## CNPY2 – Protein canopy homolog 2 in Homo sapiens (entries 1 to 256 of 1026)

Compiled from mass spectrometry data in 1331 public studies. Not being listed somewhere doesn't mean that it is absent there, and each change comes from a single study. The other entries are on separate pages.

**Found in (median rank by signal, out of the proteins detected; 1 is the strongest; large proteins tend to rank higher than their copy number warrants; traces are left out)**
Huh7 cells (Homo sapiens with Poliovirus): no. 93 of 1800 (1 study)
Huh7 cells (Homo sapiens with Dengue virus): no. 100 of 1800 (1 study)
induced hepatocytes: no. 230 of 5900 (1 study)
epithelium overlying fibroblastic foci: no. 180 of 2500 (1 study)
LP-1 cells: no. 410 of 8100 (1 study)
T24 cells: no. 360 of 6100 (2 studies, 260 to 450)
OPM-2 cells: no. 430 of 8100 (1 study)
BeWo b30 cells: no. 300 of 4000 (1 study)
SW1463 cells: no. 460 of 8600 (1 study)
OVSAHO cells: no. 350 of 5000 (1 study)
articular chondrocytes: no. 430 of 7200 (1 study)
placenta: no. 200 of 1600 (3 studies, 180 to 420)
H1975 cells: no. 280 of 3000 (1 study)
stem cell-derived islets: no. 340 of 4700 (1 study)
endometrium: no. 320 of 4000 (1 study)
PSN1 cells: no. 490 of 8900 (1 study)
HMC3 cells: no. 470 of 8100 (2 studies, 280 to 670)
lentoid bodies: no. 510 of 8700 (1 study)
NT2-D1 cells: no. 400 of 4800 (1 study)
H1944 cells: no. 300 of 2700 (1 study)
pancreatic islets: no. 420 of 5200 (2 studies, 360 to 490)
TT cells: no. 540 of 8100 (1 study)
ovarian tumor: no. 520 of 7300 (3 studies, 400 to 1100)
HK-2 cells: no. 410 of 4600 (2 studies, 180 to 640)
hepatocyte-like cells: no. 350 of 3300 (1 study)
leukemic stem/progenitor cells: no. 540 of 7800 (1 study)
lymphoma cell lines: no. 600 of 9100 (1 study)
jejunal enteroids: no. 520 of 6700 (1 study)
prostate cancer cells: no. 430 of 4500 (4 studies, 420 to 930)
exocrine pancreas: no. 500 of 5800 (2 studies, 420 to 580)
A375R cells: no. 490 of 5600 (1 study)
Kasumi-1 cells: no. 480 of 5200 (2 studies, 420 to 540)
SCC-25 cells: no. 380 of 3300 (1 study)
HSC-6 cells: no. 380 of 3200 (1 study)
Flp-In 293 cells: no. 590 of 7700 (1 study)
SK-N-BE(2)-C cells: no. 470 of 4700 (1 study)
hepatic progenitor cells: no. 400 of 3400 (1 study)
iPSC-derived midbrain progenitor cells: no. 560 of 6700 (1 study)
HEK293 Flp-In cells: no. 630 of 8400 (1 study)
cholangiocytes: no. 610 of 7500 (1 study)
Huh7 cells (Homo sapiens with SARS coronavirus): no. 560 of 6500 (1 study)
Huh-7 Lunet cells: no. 370 of 2700 (1 study)
chorionic villus: no. 180 of 680 (1 study)
testicular peritubular cells: no. 360 of 2600 (2 studies, 290 to 430)
patient-derived glioblastoma cells: no. 460 of 4100 (1 study)
C3A cells: no. 420 of 3400 (1 study)
coronary artery endothelial cells: no. 450 of 3900 (4 studies, 230 to 670)
BT40 cells: no. 500 of 4600 (1 study)
chorionic villi: no. 280 of 1500 (1 study)
bone marrow mesenchymal stromal cells: no. 510 of 4800 (2 studies, 400 to 630)
H1299 cells: no. 630 of 7300 (3 studies, 590 to 1200)
MD55A3 cells: no. 650 of 7700 (1 study)
Huh1 cells: no. 570 of 5900 (2 studies, 410 to 730)
AMO-1 cells: no. 470 of 3900 (2 studies, 340 to 600)
HepAD38 cells: no. 500 of 4400 (1 study)
intrahepatic cholangiocarcinoma cell lines: no. 390 of 2700 (1 study)
KMS-34 cells: no. 520 of 4700 (1 study)
Huh7 cells (Homo sapiens with Zika virus): no. 320 of 1800 (1 study)
blood outgrowth endothelial cells: no. 700 of 8300 (1 study)
mobilized peripheral blood CD34+ cells: no. 700 of 8300 (1 study)
telencephalic organoids: no. 590 of 5900 (1 study)
SW620 cells: no. 620 of 6500 (5 studies, 360 to 1500)
MM.1S cells: no. 580 of 5600 (8 studies, middle half 550 to 770)
ME-1 cells: no. 590 of 5800 (1 study)
A375 cells: no. 580 of 5500 (15 studies, middle half 390 to 1200)
endothelial colony forming cells: no. 720 of 8300 (1 study)
Huh7 cells: no. 660 of 6900 (13 studies, middle half 560 to 980)
NCI-H660 cells: no. 780 of 9500 (1 study)
IMR-32 cells: no. 450 of 3200 (1 study)
cardiac endothelial cells: no. 740 of 8400 (1 study)
skin tumor: no. 650 of 6500 (1 study)
liver endothelial cells: no. 750 of 8400 (1 study)
colon cancer cells: no. 640 of 6100 (1 study)
lung endothelial cells: no. 750 of 8500 (1 study)
LS180 cells: no. 860 of 11000 (1 study)
aortic smooth muscle cells: no. 600 of 5300 (1 study)
iPSC-derived midbrain dopaminergic neurons: no. 690 of 6800 (2 studies, 520 to 850)
skin organoid epidermis: no. 710 of 7100 (1 study)
CHME3 cells: no. 520 of 3800 (1 study)
CaOV3 cells: no. 600 of 5000 (1 study)
OVCAR-3 cells: no. 730 of 7300 (3 studies, 400 to 1900)
HL-60 cells: no. 630 of 5400 (5 studies, 390 to 3100)
HMy2.C1R cells: no. 760 of 7700 (1 study)
BE(2)-C cells: no. 640 of 5400 (2 studies, 410 to 870)
urothelial tumor cells: no. 530 of 3700 (1 study)
SK-MEL-147 cells: no. 780 of 8000 (1 study)
SU.86.86 cells: no. 780 of 7900 (1 study)
22Rv1 cells: no. 620 of 5000 (8 studies, middle half 580 to 790)
iPSC-derived myoblasts: no. 660 of 5700 (1 study)
HUVEC-CS cells: no. 680 of 5900 (1 study)
colorectal cancer organoids: no. 700 of 6200 (3 studies, 410 to 1600)
hTERT RPE-1 cells: no. 750 of 7100 (3 studies, 570 to 2600)
pluripotent stem cells: no. 680 of 5600 (1 study)
small airway: no. 470 of 2600 (1 study)
1411H cells: no. 420 of 2100 (1 study)
H460 cells: no. 630 of 4800 (2 studies, 230 to 1000)
SK-MEL-28 cells: no. 770 of 7000 (2 studies, 570 to 970)
EBC-1 cells: no. 650 of 5000 (2 studies, 310 to 980)
HSMM-C3 cells: no. 590 of 4100 (1 study)
teratoma: no. 540 of 3400 (1 study)
PLB-985 cells: no. 710 of 5900 (1 study)
DKFZ-BT66 cells: no. 700 of 5700 (1 study)
iPSC-derived podocytes: no. 540 of 3400 (1 study)
NT2 cells: no. 730 of 6100 (2 studies, 240 to 1200)
HepG2 cells: no. 720 of 6000 (20 studies, middle half 490 to 960)
granulosa cells: no. 590 of 4000 (4 studies, 280 to 1300)
HEK293T cells (Homo sapiens with Severe acute respiratory syndrome coronavirus 2): no. 690 of 5200 (1 study)
adrenal medulla: no. 470 of 2400 (1 study)
gingival epithelial cells: no. 320 of 1100 (1 study)
QBI-293 cells: no. 790 of 7000 (1 study)
THP-1 cells: no. 630 of 4400 (18 studies, middle half 450 to 1200)
jejunal enterocytes: no. 750 of 6200 (1 study)
liver metastasis: no. 810 of 7000 (1 study)
HEK293A cells: no. 640 of 4400 (1 study)
CuFi-5 cells: no. 590 of 3700 (1 study)
ML-2 cells: no. 740 of 5800 (1 study)
HCT-15 cells: no. 750 of 5900 (2 studies, 330 to 1200)
HEK293 cells: no. 720 of 5500 (50 studies, middle half 620 to 1100)
ChiPS4 cells: no. 610 of 3900 (1 study)
synovial fibroblasts: no. 620 of 4100 (2 studies, 290 to 960)
bone marrow plasma cells: no. 690 of 4900 (2 studies, 290 to 1100)
SNU-387 cells: no. 780 of 6300 (2 studies, 590 to 970)
induced pluripotent stem cells: no. 840 of 7300 (18 studies, middle half 760 to 1100)
A549-ACE2 cells (Homo sapiens with Severe acute respiratory syndrome-related coronavirus): no. 740 of 5700 (1 study)
HD-MB03 cells: no. 650 of 4300 (2 studies, 440 to 860)
kidney endothelial cells: no. 910 of 8500 (1 study)
NLF cells: no. 590 of 3600 (1 study)
NBL-S cells: no. 620 of 3900 (1 study)
brain endothelial cells: no. 920 of 8500 (1 study)
microglia: no. 850 of 7200 (1 study)
PANC-1 and stellate cell co-culture: no. 470 of 2200 (1 study)
RH36 cells: no. 650 of 4300 (1 study)
dental pulp stem cells: no. 670 of 4400 (1 study)
astrocytes (Homo sapiens with Severe acute respiratory syndrome coronavirus 2): no. 760 of 5600 (1 study)
alveolar type 2 epithelial cells: no. 520 of 2600 (1 study)
alveoli: no. 390 of 1400 (1 study)
Mono-Mac-6 cells: no. 800 of 6000 (1 study)
AC16 cells: no. 830 of 6500 (2 studies, 580 to 1100)
kidney organoids: no. 650 of 3800 (2 studies, 410 to 890)
SK-MEL-2 cells: no. 850 of 6600 (1 study)
NCM460 cells: no. 380 of 1300 (1 study)
choroid plexus organoids: no. 830 of 6300 (1 study)
VL-17A cells: no. 820 of 6100 (1 study)
RPMI-8226 cells: no. 740 of 4900 (3 studies, 520 to 810)
RS4;11 cells: no. 800 of 5800 (1 study)
astrocytes (Homo sapiens with Human immunodeficiency virus 1 with Severe acute respiratory syndrome coronavirus 2): no. 790 of 5600 (1 study)
urothelial tumoroids: no. 660 of 3800 (1 study)
Huh7 cells (Homo sapiens with Severe acute respiratory syndrome coronavirus 2): no. 820 of 5900 (2 studies, 770 to 880)
MKL-1 cells (Homo sapiens with Merkel cell polyomavirus): no. 670 of 3900 (1 study)
COR-L24 cells: no. 1000 of 8500 (1 study)
A431 cells: no. 850 of 6200 (4 studies, 600 to 920)
luminal progenitor cells: no. 830 of 5800 (1 study)
iPSC-derived astrocytes: no. 900 of 6800 (4 studies, 510 to 1300)
MCF10A cells: no. 820 of 5600 (9 studies, middle half 730 to 1500)
Hep3B2.1-7 cells: no. 890 of 6600 (1 study)
LNCaP cells: no. 860 of 6100 (6 studies, 640 to 950)
adrenal gland: no. 880 of 6300 (3 studies, 360 to 1600)
skeletal muscle organoids: no. 330 of 920 (1 study)
NCI-H23 cells: no. 820 of 5400 (2 studies, 590 to 1000)
SeAx cells: no. 660 of 3500 (1 study)
PEO1 cells: no. 880 of 6300 (1 study)
Ewing sarcoma cells: no. 950 of 7300 (1 study)
dermal fibroblasts: no. 820 of 5300 (10 studies, middle half 660 to 1300)
jejunal mucosa: no. 900 of 6400 (1 study)
MV4-11 cells: no. 890 of 6300 (6 studies, 710 to 1100)
QH cells: no. 670 of 3500 (1 study)
EA.hy926 cells: no. 1000 of 7900 (2 studies, 970 to 1000)
colon goblet cells: no. 930 of 6800 (1 study)
peripheral blood leukocytes: no. 720 of 4100 (1 study)
Calu-3 cells: no. 980 of 7400 (2 studies, 700 to 1300)
lung adenocarcinoma cells: no. 960 of 7100 (2 studies, 420 to 1500)
internal thoracic artery endothelial cells: no. 620 of 3000 (1 study)
OV231 cells: no. 960 of 7200 (1 study)
cytotrophoblast progenitor cells: no. 620 of 2900 (1 study)
hepatic stellate cells: no. 920 of 6400 (1 study)
cancer-associated fibroblasts: no. 940 of 6700 (2 studies, 830 to 1000)
HT-29 cells: no. 990 of 7500 (5 studies, 930 to 2700)
MOLM-13 cells: no. 880 of 5800 (3 studies, 800 to 1200)
DKFZ-BT40 cells: no. 870 of 5600 (1 study)
Caki-2 cells: no. 660 of 3300 (1 study)
HEK293T cells (Homo sapiens with Human immunodeficiency virus 2): no. 330 of 820 (1 study)
ileum: no. 690 of 3500 (1 study)
SQ20B cells: no. 660 of 3200 (1 study)
Merkel cell carcinoma xenograft tumor (Homo sapiens with Mus musculus): no. 1200 of 11000 (1 study)
A549-ACE2 cells (Homo sapiens with Severe acute respiratory syndrome coronavirus 2): no. 860 of 5400 (2 studies, 740 to 980)
LS1034 cells: no. 1000 of 7900 (1 study)
monocyte-derived macrophages: no. 770 of 4300 (9 studies, middle half 660 to 1300)
SIG-M5 cells: no. 900 of 5800 (1 study)
Flp-In T-REx 293 cells: no. 1100 of 8300 (1 study)
A549-ACE2 cells: no. 870 of 5400 (2 studies, 780 to 950)
KM12SM cells: no. 970 of 6700 (1 study)
primary hepatocytes: no. 830 of 4900 (3 studies, 770 to 1500)
pancreatic β-like cell spheroids: no. 580 of 2400 (1 study)
neural stem cells: no. 1100 of 8400 (2 studies, 510 to 1700)
SUM159PT cells: no. 890 of 5500 (5 studies, 400 to 2300)
SW48 cells: no. 700 of 3400 (1 study)
MM6 cells: no. 920 of 5900 (1 study)
A549 cells (Homo sapiens with Influenza A virus): no. 1000 of 7100 (4 studies, 420 to 2200)
HK-2 cells (Homo sapiens with Severe acute respiratory syndrome coronavirus 2): no. 790 of 4300 (1 study)
iPSC-derived cardiac cells: no. 990 of 6800 (1 study)
MDA-MB-436 cells: no. 490 of 1600 (1 study)
pericytes (Homo sapiens with Human immunodeficiency virus 1 with Severe acute respiratory syndrome coronavirus 2): no. 980 of 6500 (1 study)
intestinal organoid monolayers (Homo sapiens with microbial community): no. 960 of 6300 (1 study)
HPNE cells: no. 850 of 4900 (1 study)
Huh7 cells (Homo sapiens with MERS coronavirus): no. 1000 of 6900 (1 study)
2102Ep cells: no. 690 of 3200 (1 study)
T-REx-293 cells: no. 1000 of 7100 (2 studies, 370 to 1700)
HUVEC: no. 950 of 6000 (7 studies, 620 to 2200)
HPAF-II cells: no. 640 of 2700 (3 studies, 440 to 730)
Caco-2 cells: no. 830 of 4500 (7 studies, 360 to 2000)
MEG-01 cells: no. 1100 of 7300 (2 studies, 950 to 1200)
KYSE-270 cells: no. 1100 of 8300 (1 study)
NCI-H2030 cells: no. 940 of 5600 (2 studies, 860 to 1000)
U937 cells: no. 910 of 5400 (6 studies, 610 to 3900)
HEK293T cells: no. 890 of 5100 (48 studies, middle half 670 to 1400)
RD cells: no. 1100 of 7700 (2 studies, 640 to 1600)
THP-1 macrophages: no. 800 of 4000 (10 studies, middle half 590 to 870)
NCI-H1650 cells: no. 730 of 3300 (1 study)
SK-N-BE(2) cells: no. 1000 of 6600 (2 studies, 930 to 1100)
differentiated neurons: no. 720 of 3200 (1 study)
neural progenitor cells: no. 1100 of 7300 (3 studies, 500 to 1300)
H9 embryonic stem cells: no. 860 of 4600 (1 study)
medulloblastoma: no. 1100 of 7700 (2 studies, 840 to 1400)
urinary bladder: no. 710 of 3100 (2 studies, 610 to 800)
HFF-1 cells (Homo sapiens with Human betaherpesvirus 5): no. 910 of 5100 (1 study)
pericytes (Homo sapiens with Severe acute respiratory syndrome coronavirus 2): no. 1000 of 6500 (1 study)
pancreatic cancer cells: no. 1100 of 7000 (2 studies, 780 to 1400)
NB1 cells: no. 1200 of 8300 (2 studies, 470 to 1900)
pheochromocytoma cells: no. 780 of 3600 (1 study)
THP-1 cells (Homo sapiens with Mycobacterium marinum): no. 710 of 3100 (1 study)
IGROV1 cells: no. 930 of 5200 (1 study)
bone marrow mesenchymal progenitor cells: no. 760 of 3500 (1 study)
LN-229 cells: no. 580 of 2000 (2 studies, 500 to 650)
mesenchymal stem cells: no. 900 of 4800 (4 studies, 430 to 2600)
MCF7-TR cells: no. 730 of 3100 (1 study)
451Lu cells: no. 820 of 4000 (1 study)
DAOY cells: no. 1000 of 5900 (2 studies, 880 to 1100)
HCA2 fibroblasts: no. 580 of 2000 (1 study)
LUHMES cells: no. 910 of 4700 (2 studies, 840 to 980)
aortic valve: no. 820 of 3800 (1 study)
umbilical vein endothelial cells: no. 850 of 4100 (6 studies, 720 to 1700)
EOL-1 cells: no. 1000 of 5900 (1 study)
OCI-AML2 cells: no. 960 of 5200 (2 studies, 830 to 1100)
neuroepithelial stem cells: no. 760 of 3200 (1 study)
glioblastoma cells: no. 1100 of 6400 (5 studies, 380 to 2500)
H4 neuroglioma cells: no. 780 of 3500 (1 study)
ACHN cells: no. 780 of 3400 (1 study)
SK-HEP-1 cells: no. 810 of 3600 (1 study)
LM3 cells: no. 970 of 5300 (1 study)
brainstem organoids: no. 740 of 3000 (1 study)
A2780 cells: no. 1100 of 6100 (4 studies, 520 to 1700)
Ewing sarcoma xenograft tumors (Homo sapiens with Mus musculus): no. 1000 of 5600 (1 study)
92-1 cells: no. 730 of 2900 (1 study)
tumor pericytes: no. 1000 of 5600 (1 study)
JHOC-5 cells: no. 1100 of 6900 (2 studies, 1000 to 1200)
diffuse intrinsic pontine glioma cells: no. 700 of 2600 (1 study)